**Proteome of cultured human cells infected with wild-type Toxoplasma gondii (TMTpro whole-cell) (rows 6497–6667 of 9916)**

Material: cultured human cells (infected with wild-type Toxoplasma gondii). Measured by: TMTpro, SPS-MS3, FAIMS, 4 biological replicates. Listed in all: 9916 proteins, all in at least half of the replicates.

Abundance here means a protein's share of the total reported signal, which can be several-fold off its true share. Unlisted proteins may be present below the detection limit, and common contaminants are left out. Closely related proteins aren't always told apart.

rank	gene name	accession	protein	organism	abundance (ppm)
6497	ADARB2	Q9NS39	Double-stranded RNA-specific editase B2	Homo sapiens	11
6498	FOSL1	P15407	Fos-related antigen 1	Homo sapiens	11
6499	TGGT1_280550	S7W2M6	Coatomer subunit zeta	Toxoplasma gondii	11
6500	CYFIP1	Q7L576	Cytoplasmic FMR1-interacting protein 1	Homo sapiens	11
6501	TGGT1_244120	S7VN27	CW-type domain-containing protein	Toxoplasma gondii	11
6502	TGGT1_257625	S7WF59	methenyltetrahydrofolate cyclohydrolase	Toxoplasma gondii	11
6503	RAB8B	Q92930	Ras-related protein Rab-8B	Homo sapiens	11
6504	TGGT1_261410	S7W6W5	Protein-tyrosine-phosphatase	Toxoplasma gondii	11
6505	TGGT1_223510	A0A125YHH1	AB hydrolase-1 domain-containing protein	Toxoplasma gondii	11
6506	TGGT1_244160	S7UG07	Transcription initiation factor TFIID complex subunit TAF12	Toxoplasma gondii	11
6507	TGGT1_216680	S7W0N7	Ankyrin repeat-containing protein	Toxoplasma gondii	11
6508	SLC26A2	P50443	Sulfate transporter	Homo sapiens	11
6509	SETDB1	Q15047	Histone-lysine N-methyltransferase SETDB1	Homo sapiens	11
6510	IGBP1	P78318	Immunoglobulin-binding protein 1	Homo sapiens	11
6511	MRPS18C	Q9Y3D5	Small ribosomal subunit protein bS18m	Homo sapiens	11
6512	CEBPA	P49715	CCAAT/enhancer-binding protein alpha	Homo sapiens	11
6513	GTPBP8	Q8N3Z3	GTP-binding protein 8	Homo sapiens	11
6514	TJP2	Q9UDY2	Tight junction protein 2	Homo sapiens	11
6515	RPL22L1	Q6P5R6	Ribosomal protein eL22-like	Homo sapiens	11
6516	APIP	Q96GX9	Methylthioribulose-1-phosphate dehydratase	Homo sapiens	11
6517	KIF3B	O15066	Kinesin-like protein KIF3B	Homo sapiens	11
6518	TGGT1_217030	S7UL26	Uncharacterized protein	Toxoplasma gondii	11
6519	RPA2	P15927	Replication protein A 32 kDa subunit	Homo sapiens	11
6520	TGGT1_243350	S7UFF5	folate gamma-glutamyl hydrolase	Toxoplasma gondii	11
6521	KANSL3	Q9P2N6	KAT8 regulatory NSL complex subunit 3	Homo sapiens	11
6522	TGGT1_288620	A0A125YQC5	Sulfhydryl oxidase	Toxoplasma gondii	11
6523	GAS2L3	Q86XJ1	GAS2-like protein 3	Homo sapiens	11
6524	CD151	P48509	CD151 antigen	Homo sapiens	11
6525	TGGT1_316730	S7UM90	Sma protein	Toxoplasma gondii	11
6526	GAA	P10253	Lysosomal alpha-glucosidase	Homo sapiens	11
6527	GDE1	Q9NZC3	Glycerophosphodiester phosphodiesterase 1	Homo sapiens	11
6528	TGGT1_249630	S7V075	Glutathione S-transferase, N-terminal domain-containing protein	Toxoplasma gondii	11
6529	MID1IP1	Q9NPA3	Mid1-interacting protein 1	Homo sapiens	11
6530	COPS7A	Q9UBW8	COP9 signalosome complex subunit 7a	Homo sapiens	11
6531	TBK1	Q9UHD2	Serine/threonine-protein kinase TBK1	Homo sapiens	11
6532	TGGT1_253310	S7UMI7	Uncharacterized protein	Toxoplasma gondii	11
6533	TGGT1_310400	S7W1B4	Glycosyl transferase family 8 protein	Toxoplasma gondii	11
6534	TMEM214	Q6NUQ4	Transmembrane protein 214	Homo sapiens	11
6535	ERBB2	P04626	Receptor tyrosine-protein kinase erbB-2	Homo sapiens	11
6536	ELP2	Q6IA86	Elongator complex protein 2	Homo sapiens	11
6537	CIAO2B	Q9Y3D0	Cytosolic iron-sulfur assembly component 2B	Homo sapiens	11
6538	TGGT1_313190	S7W1J2	Rab18/RabC-family small GTPase	Toxoplasma gondii	11
6539	TGGT1_249710	S7V084	Parkinson disease 7 domain containing 1 family protein	Toxoplasma gondii	11
6540	MED24	O75448	Mediator of RNA polymerase II transcription subunit 24	Homo sapiens	11
6541	TGGT1_230010	S7V2H5	Suppressor of forked domain-containing protein	Toxoplasma gondii	11
6542	ABCC4	O15439	ATP-binding cassette sub-family C member 4	Homo sapiens	11
6543	TGGT1_210778	S7UKN8	Hemimethylated DNA binding domain-containing protein	Toxoplasma gondii	11
6544	ANTXR1	Q9H6X2	Anthrax toxin receptor 1	Homo sapiens	11
6545	TGGT1_242780	S7W0J4	Ig-like domain-containing protein	Toxoplasma gondii	11
6546	KPNA6	O60684	Importin subunit alpha-7	Homo sapiens	11
6547	TGGT1_203840	S7UUC2	ATP-dependent RNA helicase	Toxoplasma gondii	11
6548	SEPTIN10	Q9P0V9	Septin-10	Homo sapiens	11
6549	TGGT1_289120	S7W4T4	Glutamic acid-rich protein	Toxoplasma gondii	11
6550	TGGT1_288930	S7UQM5	Condensin complex subunit 2	Toxoplasma gondii	11
6551	SIRT1	Q96EB6	NAD-dependent protein deacetylase sirtuin-1	Homo sapiens	11
6552	D2HGDH	Q8N465	D-2-hydroxyglutarate dehydrogenase, mitochondrial	Homo sapiens	11
6553	TGGT1_246040	S7WGU6	MIF4G domain-containing protein	Toxoplasma gondii	11
6554	SELENOS	Q9BQE4	Selenoprotein S	Homo sapiens	11
6555	TGGT1_294780	S7UIW7	Tho complex subunit 7	Toxoplasma gondii	11
6556	LSM14B	Q9BX40	Protein LSM14 homolog B	Homo sapiens	11
6557	ANKFY1	Q9P2R3	Rabankyrin-5	Homo sapiens	11
6558	TBC1D10B	Q4KMP7	TBC1 domain family member 10B	Homo sapiens	11
6559	TGGT1_313960	S7UTI7	50S ribosomal protein L19, chloroplastic	Toxoplasma gondii	11
6560	AGRN	O00468	Agrin	Homo sapiens	11
6561	MTIF3	Q9H2K0	Translation initiation factor IF-3, mitochondrial	Homo sapiens	11
6562	CHRAC1	Q9NRG0	Chromatin accessibility complex protein 1	Homo sapiens	11
6563	TGGT1_276970	S7UZK0	Transmembrane protein	Toxoplasma gondii	11
6564	TRIM11	Q96F44	E3 ubiquitin-protein ligase TRIM11	Homo sapiens	11
6565	TGGT1_236620	S7UQM1	non-specific serine/threonine protein kinase	Toxoplasma gondii	11
6566	PSME2	Q9UL46	Proteasome activator complex subunit 2	Homo sapiens	11
6567	THAP11	Q96EK4	THAP domain-containing protein 11	Homo sapiens	11
6568	RBFA	Q8N0V3	Putative ribosome-binding factor A, mitochondrial	Homo sapiens	11
6569	GTF2E1	P29083	General transcription factor IIE subunit 1	Homo sapiens	11
6570	SREBF1	P36956	Sterol regulatory element-binding protein 1	Homo sapiens	11
6571	POMP	Q9Y244	Proteasome maturation protein	Homo sapiens	11
6572	PI4K2A	Q9BTU6	Phosphatidylinositol 4-kinase type 2-alpha	Homo sapiens	11
6573	TGGT1_285895	S7W311	AP2 domain transcription factor AP2V-2	Toxoplasma gondii	11
6574	TGGT1_295010	A0A125YSZ5	DEAD/DEAH box helicase domain-containing protein	Toxoplasma gondii	11
6575	POLR3E	Q9NVU0	DNA-directed RNA polymerase III subunit RPC5	Homo sapiens	11
6576	PRIM2	P49643	DNA primase large subunit	Homo sapiens	11
6577	CCDC71L	Q8N9Z2	Coiled-coil domain-containing protein 71L	Homo sapiens	11
6578	USP3	Q9Y6I4	Ubiquitin carboxyl-terminal hydrolase 3	Homo sapiens	11
6579	KNSTRN	Q9Y448	Small kinetochore-associated protein	Homo sapiens	11
6580	VASN	Q6EMK4	Vasorin	Homo sapiens	11
6581	TGGT1_286270	S7UNW2	Uncharacterized protein	Toxoplasma gondii	11
6582	CD99L2	Q8TCZ2	CD99 antigen-like protein 2	Homo sapiens	11
6583	TGGT1_225910	S7WCN5	Uncharacterized protein	Toxoplasma gondii	11
6584	SLC27A2	O14975	Long-chain fatty acid transport protein 2	Homo sapiens	11
6585	EPB41L1	Q9H4G0	Band 4.1-like protein 1	Homo sapiens	11
6586	RPRD1A	Q96P16	Regulation of nuclear pre-mRNA domain-containing protein 1A	Homo sapiens	11
6587	TRMT2A	Q8IZ69	tRNA (uracil-5-)-methyltransferase homolog A	Homo sapiens	11
6588	GPS1	Q13098	COP9 signalosome complex subunit 1	Homo sapiens	11
6589	EOGT	Q5NDL2	EGF domain-specific O-linked N-acetylglucosamine transferase	Homo sapiens	11
6590	TGGT1_260790	A0A125YNK0	RAP domain-containing protein	Toxoplasma gondii	11
6591	MTPN	P58546	Myotrophin	Homo sapiens	11
6592	TGGT1_288000	S7UPE0	Bacterial alpha-2-macroglobulin MG10 domain-containing protein	Toxoplasma gondii	11
6593	BAG4	O95429	BAG family molecular chaperone regulator 4	Homo sapiens	11
6594	GFUS	Q13630	GDP-L-fucose synthase	Homo sapiens	11
6595	TGGT1_260450	S7WEJ6	DEAD/DEAH box helicase domain-containing protein	Toxoplasma gondii	11
6596	TGGT1_289130	S7VYF3	Transmembrane protein	Toxoplasma gondii	11
6597	TGGT1_257100	S7UYY2	Transcription factor btf3	Toxoplasma gondii	11
6598	PPOX	P50336	Protoporphyrinogen oxidase	Homo sapiens	11
6599	EEF1E1	O43324	Eukaryotic translation elongation factor 1 epsilon-1	Homo sapiens	11
6600	TGGT1_280730	S7UTR2	Cytosolic Fe-S cluster assembly factor NUBP1 homolog	Toxoplasma gondii	11
6601	SIRT6	Q8N6T7	NAD-dependent protein deacylase sirtuin-6	Homo sapiens	11
6602	APPL1	Q9UKG1	DCC-interacting protein 13-alpha	Homo sapiens	11
6603	PEF1	Q9UBV8	Peflin	Homo sapiens	11
6604	TGGT1_233310	S7V314	Xaa-Pro dipeptidase	Toxoplasma gondii	11
6605	RIOK1	Q9BRS2	Serine/threonine-protein kinase RIO1	Homo sapiens	11
6606	ABCF3	Q9NUQ8	ATP-binding cassette sub-family F member 3	Homo sapiens	11
6607	ARHGEF16	Q5VV41	Rho guanine nucleotide exchange factor 16	Homo sapiens	11
6608	TGGT1_237530	S7W5H1	RNA-editing substrate-binding complex 6 protein domain-containing protein	Toxoplasma gondii	11
6609	PHLDA2	Q53GA4	Pleckstrin homology-like domain family A member 2	Homo sapiens	11
6610	TGGT1_272720	S7V416	mRNA (guanine-N(7))-methyltransferase	Toxoplasma gondii	11
6611	TGGT1_266470	A0A125YRS9	Uncharacterized protein	Toxoplasma gondii	11
6612	MKLN1	Q9UL63	Muskelin	Homo sapiens	11
6613	SGSH	P51688	N-sulphoglucosamine sulphohydrolase	Homo sapiens	11
6614	TGGT1_223270	S7UW20	Uncharacterized protein	Toxoplasma gondii	11
6615	HASPIN	Q8TF76	Serine/threonine-protein kinase haspin	Homo sapiens	10
6616	FIS1	Q9Y3D6	Mitochondrial fission 1 protein	Homo sapiens	10
6617	PGM2	Q96G03	Phosphopentomutase	Homo sapiens	10
6618	LCP1	P13796	Plastin-2	Homo sapiens	10
6619	SAP30	O75446	Histone deacetylase complex subunit SAP30	Homo sapiens	10
6620	FNBP1L	Q5T0N5	Formin-binding protein 1-like	Homo sapiens	10
6621	PATZ1	Q9HBE1	POZ-, AT hook-, and zinc finger-containing protein 1	Homo sapiens	10
6622	POLA2	Q14181	DNA polymerase alpha subunit B	Homo sapiens	10
6623	TGGT1_223095	S7UK57	Uncharacterized protein	Toxoplasma gondii	10
6624	TGGT1_229770	S7WIS5	Uncharacterized protein	Toxoplasma gondii	10
6625	TGGT1_257580	S7UZA6	Uncharacterized protein	Toxoplasma gondii	10
6626	GINS3	Q9BRX5	DNA replication complex GINS protein PSF3	Homo sapiens	10
6627	TGGT1_297780	S7VTJ5	DNA topoisomerase 2	Toxoplasma gondii	10
6628	TGGT1_264752	S7VV54	HEAT repeat-containing protein	Toxoplasma gondii	10
6629	TMCO1	Q9UM00	Calcium load-activated calcium channel	Homo sapiens	10
6630	TGGT1_232540	S7V2W2	FAD binding domain-containing protein	Toxoplasma gondii	10
6631	PIGS	Q96S52	GPI-anchor transamidase component PIGS	Homo sapiens	10
6632	CHD6	Q8TD26	Chromodomain-helicase-DNA-binding protein 6	Homo sapiens	10
6633	TGGT1_208842	S7UIL1	DEAD/DEAH box helicase domain-containing protein	Toxoplasma gondii	10
6634	TMED7	Q9Y3B3	Transmembrane emp24 domain-containing protein 7	Homo sapiens	10
6635	TGGT1_253140	S7UMF8	Uncharacterized protein	Toxoplasma gondii	10
6636	TGGT1_271990	S7WCU0	Uncharacterized protein	Toxoplasma gondii	10
6637	NOPCHAP1	Q8N5I9	NOP protein chaperone 1	Homo sapiens	10
6638	TGGT1_313350	S7UT76	WD-40 repeat protein	Toxoplasma gondii	10
6639	TUBA4A	P68366	Tubulin alpha-4A chain	Homo sapiens	10
6640	BTF3	P20290	Transcription factor BTF3	Homo sapiens	10
6641	GNAI1	P63096	Guanine nucleotide-binding protein G(i) subunit alpha-1	Homo sapiens	10
6642	TGGT1_225800	S7W5I7	Iron-sulfur assembly ATPase	Toxoplasma gondii	10
6643	CTDP1	Q9Y5B0	RNA polymerase II subunit A C-terminal domain phosphatase	Homo sapiens	10
6644	TGGT1_300270	A0A125YRB5	Uncharacterized protein	Toxoplasma gondii	10
6645	DYNC1I2	Q13409	Cytoplasmic dynein 1 intermediate chain 2	Homo sapiens	10
6646	TGGT1_229620	S7WIW7	Uncharacterized protein	Toxoplasma gondii	10
6647	CDC26	Q8NHZ8	Anaphase-promoting complex subunit CDC26	Homo sapiens	10
6648	TGGT1_321300	S7UJ65	Ubiquitin-like protein ATG12	Toxoplasma gondii	10
6649	VMA22	Q96NT0	Vacuolar ATPase assembly protein VMA22	Homo sapiens	10
6650	SLC38A2	Q96QD8	Sodium-coupled neutral amino acid symporter 2	Homo sapiens	10
6651	PTMA	P06454	Prothymosin alpha	Homo sapiens	10
6652	TGGT1_216630	S7W0P5	peptidylprolyl isomerase	Toxoplasma gondii	10
6653	TGGT1_261400	S7UYJ2	Transmembrane protein	Toxoplasma gondii	10
6654	TGGT1_267720	S7VVY4	Transporter, cation channel family protein	Toxoplasma gondii	10
6655	HPCAL1/HPCA	P37235	Hippocalcin-like protein 1	Homo sapiens	10
6656	GSTM3	P21266	Glutathione S-transferase Mu 3	Homo sapiens	10
6657	FAM20B	O75063	Glycosaminoglycan xylosylkinase	Homo sapiens	10
6658	TGGT1_256900	S7WFA5	DEAD/DEAH box helicase domain-containing protein	Toxoplasma gondii	10
6659	PHACTR4	Q8IZ21	Phosphatase and actin regulator 4	Homo sapiens	10
6660	GPN1	Q9HCN4	GPN-loop GTPase 1	Homo sapiens	10
6661	BNIP3L	O60238	BCL2/adenovirus E1B 19 kDa protein-interacting protein 3-like	Homo sapiens	10
6662	TGGT1_255220	S7WAT4	AP2 domain transcription factor AP2VIIb-3	Toxoplasma gondii	10
6663	WDR89	Q96FK6	WD repeat-containing protein 89	Homo sapiens	10
6664	TAX1BP3	O14907	Tax1-binding protein 3	Homo sapiens	10
6665	RSAD1	Q9HA92	Radical S-adenosyl methionine domain-containing protein 1, mitochondrial	Homo sapiens	10
6666	TGGT1_223570	S7UWR2	C2H2-type domain-containing protein	Toxoplasma gondii	10
6667	DOHH	Q9BU89	Deoxyhypusine hydroxylase	Homo sapiens	10